Title: Os07g0237100 Os07g0237100 protein, Oryza sativa

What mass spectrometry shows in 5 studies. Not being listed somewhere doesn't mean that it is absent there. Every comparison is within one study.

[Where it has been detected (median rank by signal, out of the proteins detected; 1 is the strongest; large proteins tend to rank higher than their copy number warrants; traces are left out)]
• leaf	no. 3600 of 7500 (3 studies, 3000 to 4800)
• seedling	no. 2800 of 4200 (1 study)
• shoot	no. 3000 of 4300 (1 study)
• shoot (Oryza sativa with Rhizoctonia solani)	no. 3000 of 4300 (1 study)